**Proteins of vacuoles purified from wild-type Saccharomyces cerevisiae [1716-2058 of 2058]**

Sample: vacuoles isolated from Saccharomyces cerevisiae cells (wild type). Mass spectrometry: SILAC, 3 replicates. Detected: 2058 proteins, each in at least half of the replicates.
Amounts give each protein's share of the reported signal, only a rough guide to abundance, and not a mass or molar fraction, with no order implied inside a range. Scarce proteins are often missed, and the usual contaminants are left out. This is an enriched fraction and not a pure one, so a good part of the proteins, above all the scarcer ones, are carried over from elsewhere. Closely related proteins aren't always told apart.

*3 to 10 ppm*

| Symbol | Known location |
| --- | --- |
| AAH1 | cytoplasm and nucleus |
| ABF1 | nucleus |
| ACL4 | cytoplasm and nucleus |
| ADK2 | mitochondrion |
| AEP2 | mitochondrion |
| AKL1 |  |
| APL2 | cell membrane and membrane |
| APL5 | Golgi and cytoplasmic vesicle |
| APL6 | Golgi and cytoplasmic vesicle |
| APT1 | cytoplasm and nucleus |
| ARA1 | cytoplasm |
| ARC19 | cytoplasm and cytoskeleton |
| ARP9 | nucleus |
| ASI3 | nucleus |
| ASP1 | cytoplasm |
| ATG11 | preautophagosomal structure membrane and vacuole |
| ATG14 | preautophagosomal structure membrane and vacuole |
| ATG20 | endosome membrane and preautophagosomal structure membrane |
| ATP10 | mitochondrion |
| BCK1 | cytoplasm |
| BNI1 | cell membrane and cell projection |
| BNI5 | cytoplasm and bud neck |
| BOI2 | bud and bud neck |
| BST1 | endoplasmic reticulum |
| BUD3 |  |
| BUR2 | nucleus |
| CAF130 | cytoplasm and nucleus |
| CAF4 | mitochondrion |
| CCS1 | cytoplasm and mitochondrion |
| CDC24 |  |
| CDC53 | cytoplasm and nucleus |
| CHS5 | Golgi |
| CMS1 | nucleus |
| COS5/COS1/COS4/… | membrane |
| COX14 | mitochondrion |
| CPA2 | cytoplasm |
| CPR8 |  |
| CSM1 | nucleus and nucleolus |
| CST6 | nucleus |
| CYC8 | nucleus |
| CYK3 | cytoplasm and bud neck |
| DAK1 |  |
| DAP1 |  |
| DIC1 | mitochondrion |
| DIP2 | nucleus and nucleolus |
| DNF3 | Golgi and endosome membrane |
| DOA4 | cytoplasm and late endosome membrane |
| DOM34 | cytoplasm |
| DRE2 | cytoplasm and mitochondrion |
| DRS1 | nucleus and nucleolus |
| DRS2 | Golgi and endosome membrane |
| DUF1 | cytoplasm |
| EMP70 | endosome membrane and vacuole |
| ENA1 | cell membrane |
| ENT1 | cytoplasm and membrane |
| ENT3 | cytoplasm and Golgi |
| EXO70 | cytoplasmic vesicle and secretory vesicle |
| FLC2 | endoplasmic reticulum |
| FMP45 | cell membrane |
| FOL1 | mitochondrion |
| FOX2 | peroxisome |
| FPK1 | cytoplasm and cell membrane |
| FPR3 | nucleus and nucleolus |
| FRD1 | cytoplasm |
| GCS1 | cytoplasm and mitochondrion |
| GLO2 | cytoplasm |
| GTF1 | mitochondrion |
| GTR1 | vacuole |
| GTS1 | nucleus |
| GTT3 | nucleus |
| HEL2 | cytoplasm |
| HER1 | cytoplasm |
| HER2 | mitochondrion |
| HHF1 | nucleus and chromosome |
| HRP1 | cytoplasm and nucleus |
| HSE1 | endosome membrane |
| HSL1 | bud neck |
| HSP26 |  |
| IKI3 | cytoplasm and nucleus |
| IMP3 | nucleus and nucleolus |
| INA22 | mitochondrion |
| INP52 | cytoplasm and cytoskeleton |
| INP53 | cytoplasm |
| ISW1 | nucleus |
| IZH3 | endoplasmic reticulum |
| JJJ1 | nucleus |
| LAM4 | endoplasmic reticulum |
| LAM5 | endoplasmic reticulum |
| LCP5 | nucleus and nucleolus |
| LHP1 | nucleus |
| LRP1 | nucleus |
| LSM2 | nucleus and nucleolus |
| LYS20/LYS21 | cytoplasm |
| MAK16 | nucleus |
| MCP2 | mitochondrion |
| MEU1 | cytoplasm and nucleus |
| MID2 | cell membrane |
| MIP1 | mitochondrion |
| MMP1 | membrane and endoplasmic reticulum |
| MPS3 | nucleus and cytoplasm |
| MRX1 | mitochondrion |
| MSM1 | mitochondrion |
| MSR1 | mitochondrion |
| MSS2 | mitochondrion |
| MTG1 | mitochondrion |
| MTM1 | mitochondrion |
| MVP1 | cytoplasm and endosome membrane |
| NAT1 | cytoplasm |
| NET1 | nucleus and nucleolus |
| NGL1 | mitochondrion |
| NMT1 | cytoplasm |
| NOP8 | nucleus and nucleolus |
| NRK1 |  |
| NTA1 |  |
| NUP1 | nucleus and nuclear pore complex |
| ODC1 | mitochondrion |
| OXA1 | mitochondrion |
| PAF1 | nucleus and nucleoplasm |
| PDR15 | membrane |
| PET54 | mitochondrion |
| PEX17 | peroxisome |
| PEX19 | cytoplasm and peroxisome |
| PEX22 | peroxisome |
| PEX27 | peroxisome |
| PEX3 | peroxisome |
| PEX5 | cytoplasm and cytosol |
| PIN2 | membrane |
| PKC1 |  |
| PNT1 | mitochondrion |
| POL1 | nucleus |
| POL12 | nucleus |
| POL30 | nucleus |
| PPZ2 |  |
| PRE5 | cytoplasm and nucleus |
| PSP1 | cytoplasm and mitochondrion |
| PTK2 | nucleus and cytoplasm |
| PUF2 | cytoplasm |
| PUS7 | nucleus and cytoplasm |
| PXP1 | cytoplasm and peroxisome |
| PYC1/PYC2 | cytoplasm |
| QRI1 | cytoplasm |
| RAD23 | nucleus and cytoplasm |
| RAD27 | nucleus and nucleolus |
| RAP1 | nucleus and chromosome |
| RAV1 | endomembrane system |
| RAV2 | cytoplasm and early endosome membrane |
| RAX2 | cell membrane and bud neck |
| RBS1 | cytoplasm |
| RER2 | endoplasmic reticulum |
| REX2 | mitochondrion |
| RFC2 | nucleus |
| RGD1 | cytoplasm |
| RLF2 | nucleus |
| RLP7 | nucleus and nucleolus |
| RPB11 | nucleus |
| RPB5 | nucleus |
| RPF1 | nucleus and nucleolus |
| RPL36A | cytoplasm |
| RPN11 |  |
| RPN5 |  |
| RPO31 | nucleus |
| RPT6 | cytoplasm and nucleus |
| RQT4 | cytoplasm and cytosol |
| RRP6 | nucleus and nucleolus |
| RRP8 | nucleus and nucleolus |
| RSC8 | nucleus |
| RSC9 | nucleus |
| RTT103 | nucleus |
| SDS22 | nucleus |
| SEC10 |  |
| SEC2 | bud neck and bud tip |
| SEC3 |  |
| SEC5 |  |
| SEC6 | cytoplasm |
| SEM1 |  |
| SER1 |  |
| SFB3 | cytoplasm and Golgi |
| SFK1 | cell membrane |
| SGA1 |  |
| SKI3 | cytoplasm and nucleus |
| SLK19 | chromosome and centromere |
| SLP1 | endoplasmic reticulum |
| SOF1 | nucleus and nucleolus |
| SOG2 | cytoplasm |
| SPB1 | nucleus and nucleolus |
| SPC110 | nucleus and cytoplasm |
| SPO14 |  |
| SPT5 | nucleus and mitochondrion |
| SPT6 | nucleus and chromosome |
| SRF1 | membrane |
| SRP72 | cytoplasm and endoplasmic reticulum |
| SSF1 | nucleus and nucleolus |
| SSU1 | cell membrane |
| SUB2 | nucleus |
| SUR1 | membrane |
| TDA3 | cytoplasm and late endosome |
| TFG2 | nucleus |
| THO1 |  |
| TRE2 | membrane |
| TRS120 | Golgi |
| TSC10 | endoplasmic reticulum |
| UBA1 | cytoplasm and nucleus |
| UBA4 | cytoplasm and cytosol |
| UBP10 | nucleus and chromosome |
| UBP6 |  |
| UBX3 | cytoplasm |
| UBX4 | nucleus and cytoplasm |
| UFD2 | cytoplasm and nucleus |
| UTP15 | nucleus and nucleolus |
| UTP25 | nucleus and nucleolus |
| UTP5 | nucleus and nucleolus |
| UTP6 | nucleus and nucleolus |
| VPS27 | endosome membrane |
| VPS4 | endosome membrane |
| VPS51 | Golgi and endosome membrane |
| YBR197C |  |
| YDC1 | endoplasmic reticulum |
| YDL124W | cytoplasm and nucleus |
| YDR286C |  |
| YDR341C | cytoplasm and cytosol |
| YER156C |  |
| YGR054W |  |
| YGR126W |  |
| YHR097C | cytoplasm and nucleus |
| YIL002W-A |  |
| YIL108W | cytoplasm |
| YLF2 | mitochondrion |
| YLR118C | cytoplasm and nucleus |
| YML131W | membrane |
| YMR102C |  |
| YMR124W |  |
| YOR131C | cytoplasm and nucleus |
| YPD1 | cytoplasm and nucleus |
| YRA2 | nucleus |
| YUR1 | Golgi |
| ZRG17 | endoplasmic reticulum |

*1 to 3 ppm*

| Gene name | Known location |
| --- | --- |
| ACF4 |  |
| ADE12 | cytoplasm |
| ALY2 | cytoplasm |
| ARO8 | cytoplasm |
| BDF1 | nucleus |
| BEM1 | cytoplasm and cytoskeleton |
| BEM3 | cytoplasm |
| BET3 | Golgi and endoplasmic reticulum |
| BMT6 | cytoplasm and nucleus |
| CBF1 | nucleus and mitochondrion |
| CCH1 | cell membrane |
| CHD1 | nucleus |
| CUZ1 | cytoplasm and nucleus |
| DBP8 | nucleus and nucleolus |
| ECI1 | peroxisome |
| FAR11 |  |
| FMP40 | mitochondrion |
| GEM1 | mitochondrion |
| GET4 | cytoplasm |
| GIM5 |  |
| GIP4 | cytoplasm |
| GPC1 | membrane |
| GUF1 | mitochondrion |
| HBT1 | cytoplasm |
| IES1 | nucleus |
| KKQ8 | cytoplasm |
| LEC1 | endoplasmic reticulum and lipid droplet |
| LEO1 | nucleus and nucleoplasm |
| LSG1 | cytoplasm |
| MNE1 |  |
| MPC1 | mitochondrion |
| MRS4 | mitochondrion |
| MRX6 | mitochondrion |
| MSH1 | mitochondrion |
| MSS1 | mitochondrion |
| MTC1 | cytoplasm and cytoplasmic vesicle |
| NOB1 | cytoplasm and nucleus |
| NUP42 | nucleus and nuclear pore complex |
| PIH1 | cytoplasm and nucleus |
| PKH2 | nucleus and cytoplasm |
| PLB3 | cell membrane |
| POB3 | nucleus and chromosome |
| PRP19 | nucleus |
| PTI1 | nucleus |
| REF2 | nucleus |
| RIX1 | nucleus |
| RPC34 | nucleus |
| RPC37 | nucleus |
| RRG9 | mitochondrion |
| RRP1 | nucleus and nucleolus |
| RSC3 | nucleus |
| RSC4 | nucleus |
| RTF1 | nucleus and nucleoplasm |
| SAS10 | nucleus and nucleolus |
| SDA1 | nucleus and nucleolus |
| SEC65 | cytoplasm |
| SEN2 | nucleus and endomembrane system |
| SET2 | nucleus and chromosome |
| SFL1 | nucleus |
| SIR4 | nucleus |
| SKG1 | cell membrane and bud membrane |
| SKY1 |  |
| SNX41 | prevacuolar compartment and endosome |
| SPN1 | nucleus |
| STE20 | cytoplasm and nucleus |
| STH1 | nucleus |
| STV1 | endosome membrane and Golgi |
| TAF12 | nucleus |
| TAF6 | nucleus and cytoplasm |
| TMA108 | cytoplasm |
| TOP1 | nucleus and nucleolus |
| TOP2 | nucleus |
| TRM5 | mitochondrion and nucleus |
| TSL1 | cytoplasm |
| UBP16 |  |
| UTP14 | nucleus and nucleolus |
| VAB2 | cytoplasmic vesicle and cytoplasm |
| VPS54 | Golgi and endosome membrane |
| YDR338C | membrane |
| YER137C |  |
| YJL132W | membrane |
| YKE2 | nucleus |
| YMD8 | Golgi and cytoplasmic vesicle |
| YMR074C |  |
| YOL098C |  |
| YPK2 | cytoplasm |
| YPS7 | cytoplasm and endoplasmic reticulum |

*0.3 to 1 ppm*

| Gene | Known location |
| --- | --- |
| ENT5 | cytoplasm and endosome membrane |
| FES1 | cytoplasm |
| GLO1 |  |
| HHO1 | nucleus and chromosome |
| LSM5 | nucleus and nucleolus |
| MAD1 | nucleus |
| MET22 | cytoplasm and nucleus |
| MUM2 | cytoplasm and nucleus |
| NOP14 | nucleus and nucleolus |
| NSA1 | nucleus and nucleolus |
| PXR1 | nucleus and nucleolus |
| REB1 | nucleus |
| RIM15 | cytoplasm and nucleus |
| SMC1 | nucleus and chromosome |
| SRM1 | nucleus |
| SUB1 | nucleus |
| TFG1 | nucleus |
| UME1 | cytoplasm and nucleus |
| YBL086C |  |
| YPP1 | cytoplasmic granule and cell membrane |